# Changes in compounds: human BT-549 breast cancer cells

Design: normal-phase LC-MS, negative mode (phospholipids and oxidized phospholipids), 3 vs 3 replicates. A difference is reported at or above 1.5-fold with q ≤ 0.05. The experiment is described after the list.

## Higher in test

| name | fold change | replicates agreeing |
| --- | --- | --- |
| PI 38:8 | 97-fold | 3/3 |
| PS 36:6 | 86-fold | 3/3 |
| PI 36:6 | 59-fold | 3/3 |
| PS 40:9 | 46-fold | 3/3 |
| PI 40:9 | 36-fold | 3/3 |
| PI 38:7 | 32-fold | 3/3 |
| PG 38:8 | 27-fold | 3/3 |
| PE 38:8 | 23-fold | 3/3 |
| PI 34:5 | 23-fold | 3/3 |
| PI 34:4 | 22-fold | 3/3 |
| PE 36:3;O2 | 22-fold | 3/3 |
| PG 32:3 | 21-fold | 3/3 |
| PE 40:9 | 20-fold | 3/3 |
| PC 32:3 | 18-fold | 3/3 |
| BMP 40:9 | 17-fold | 3/3 |
| PE 36:6 | 17-fold | 3/3 |
| PE 36:6;O | 17-fold | 3/3 |
| PG 34:4 | 14-fold | 3/3 |
| PG 36:6 | 12-fold | 3/3 |
| PE 42:9;O2 | 11-fold | 3/3 |
| PE 32:3 | 11-fold | 3/3 |
| PC 34:3 | 11-fold | 3/3 |
| PC 36:6 | 11-fold | 3/3 |
| PC 34:4 | 11-fold | 3/3 |
| PE 32:3;O | 9.9-fold | 3/3 |
| PC 38:7;O2 | 9.6-fold | 3/3 |
| PS 38:7 | 9-fold | 3/3 |
| PC 34:5 | 9-fold | 3/3 |
| PE 34:5 | 7.6-fold | 3/3 |
| PE 34:4;O | 7.5-fold | 3/3 |
| PS 34:3 | 7.5-fold | 3/3 |
| PE 34:4 | 7.4-fold | 3/3 |
| PC P-32:3 | 7.1-fold | 3/3 |
| PS 34:4 | 6.9-fold | 3/3 |
| PI 36:5 | 6.1-fold | 3/3 |
| BMP 34:5 | 5.8-fold | 3/3 |
| BMP 36:6 | 4.8-fold | 3/3 |
| PI 40:8 | 4.4-fold | 3/3 |
| PE 34:3 | 4.4-fold | 3/3 |
| BMP 36:4 | 4.3-fold | 3/3 |
| PC P-34:3 or PC O-34:4 | 4.2-fold | 3/3 |
| PI 36:4 | 4.2-fold | 3/3 |
| PE 40:8;O2 | 4-fold | 3/3 |
| PI 34:3 | 3.7-fold | 3/3 |
| PE 38:7 | 3.7-fold | 3/3 |
| CL 66:5;O4 | 3.7-fold | 3/3 |
| PG 36:4 | 3.3-fold | 3/3 |
| PE 42:10;O2 | 3.3-fold | 3/3 |
| PE 34:3;O | 3.3-fold | 3/3 |
| PE 40:8;O | 3.2-fold | 3/3 |
| PG 34:3 | 3.2-fold | 3/3 |
| PE 40:9;O2 | 3.2-fold | 3/3 |
| PS 36:5 | 3-fold | 3/3 |
| PE 36:4;O2 | 3-fold | 3/3 |
| PC P-32:2 | 3-fold | 3/3 |
| CL 68:6;O4 | 3-fold | 3/3 |
| CL 64:4;O4 | 2.9-fold | 3/3 |
| BMP 34:4 | 2.8-fold | 3/3 |
| PS 36:3 | 2.7-fold | 3/3 |
| CL 68:5;O4 | 2.6-fold | 3/3 |
| PE 36:4 | 2.5-fold | 3/3 |
| PS 36:4 | 2.5-fold | 3/3 |
| BMP 36:5 | 2.5-fold | 3/3 |
| BMP 32:3 | 2.5-fold | 3/3 |
| BMP 40:10 | 2.5-fold | 3/3 |
| PS 36:3;O | 2.4-fold | 3/3 |
| PG 42:4 | 2.4-fold | 3/3 |
| PE 40:8 | 2.4-fold | 3/3 |
| CL 68:4;O4 | 2.4-fold | 3/3 |
| PC 38:7 | 2.3-fold | 3/3 |
| CL 70:6;O4 | 2.3-fold | 3/3 |
| CL 70:5;O4 | 2.3-fold | 3/3 |
| CL 66:7 | 2.3-fold | 3/3 |
| CL 66:4;O4 | 2.2-fold | 3/3 |
| PI 38:6 | 2.2-fold | 3/3 |
| CL 70:4;O4 | 2.2-fold | 3/3 |
| PE 38:7;O | 2.2-fold | 3/3 |
| PG 38:7 | 2.2-fold | 3/3 |
| PE 36:4;O | 2.1-fold | 3/3 |
| PC 40:8 | 2.1-fold | 3/3 |
| PC 36:4 | 2.1-fold | 3/3 |
| CL 70:9 | 2-fold | 3/3 |
| PC P-34:2 or PC O-34:3 | 2-fold | 3/3 |
| CL 74:11 | 2-fold | 3/3 |
| PE 38:8;O | 2-fold | 3/3 |
| CL 68:8 | 2-fold | 3/3 |
| CL 70:3;O4 | 2-fold | 3/3 |
| CL 64:3;O4 | 2-fold | 3/3 |
| CL 72:5;O4 | 2-fold | 3/3 |
| CL 72:6;O4 | 1.9-fold | 3/3 |
| PE 36:5 | 1.9-fold | 3/3 |
| PS 40:8 | 1.9-fold | 3/3 |
| PG 36:5 | 1.9-fold | 3/3 |
| PC 36:4;O | 1.9-fold | 3/3 |
| CL 72:10 | 1.8-fold | 3/3 |
| PE 42:9;O | 1.8-fold | 3/3 |
| CL 66:3;O4 | 1.8-fold | 3/3 |
| PC 40:3;O | 1.8-fold | 3/3 |
| CL 70:7;O4 | 1.7-fold | 3/3 |
| PS 38:6 | 1.7-fold | 3/3 |
| PC 36:5 | 1.7-fold | 3/3 |
| PI 36:3 | 1.6-fold | 3/3 |
| PI 42:8 | 1.6-fold | 3/3 |
| CL 64:5 | 1.5-fold | 3/3 |
| CL 68:7 | 1.5-fold | 3/3 |

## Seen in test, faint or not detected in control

| metabolite | replicates detected |
| --- | --- |
| PE 34:5;O | 3/3 |

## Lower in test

| molecule | fold change | replicates agreeing |
| --- | --- | --- |
| PE 36:5;O3 | 15-fold | 3/3 |
| BMP 38:3;O | 8.4-fold | 3/3 |
| PS 38:4;O | 3.1-fold | 3/3 |
| PS 38:2;O | 2.3-fold | 3/3 |
| PS 44:2 | 2.1-fold | 3/3 |
| PS 40:0 | 2.1-fold | 3/3 |
| PG 42:10 | 1.9-fold | 3/3 |
| PC 46:10 | 1.8-fold | 3/3 |
| PS 40:8;O3 | 1.7-fold | 3/3 |
| PC 32:3;O2 | 1.7-fold | 3/3 |
| PG 44:12 | 1.7-fold | 3/3 |
| PC 36:5;O | 1.6-fold | 3/3 |
| PS 42:2 | 1.6-fold | 3/3 |
| PS 44:3 | 1.6-fold | 3/3 |
| PC 32:0 | 1.6-fold | 3/3 |
| PS 42:1 | 1.6-fold | 3/3 |
| PE O-38:1 | 1.5-fold | 3/3 |
| PS 40:1 | 1.5-fold | 3/3 |

What differed: eleostearic acid (25 µM, 8 h) vs vehicle, both with non-targeting siRNA. BT-549 breast cancer cells carrying a non-targeting siRNA were treated for 8 hours with 25 µM alpha-eleostearic acid or methanol. This conjugated 18:3 fatty acid is taken up into cellular lipids and promotes lipid peroxidation and ferroptosis. Phospholipids and oxidized phospholipids were profiled by normal-phase LC-MS.

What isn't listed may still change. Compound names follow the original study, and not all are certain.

The largest rises are in species whose acyl sums fit one or two 18:3 chains, such as PI 36:6, PS 36:6, PC 34:3 and PE 36:6, across PI, PS, PE, PC and PG classes. Several oxygenated PE species, including PE 36:3;O2 and PE 36:6;O, also rise, in line with increased peroxidation. Sum compositions cannot distinguish eleostearate from other 18:3 isomers.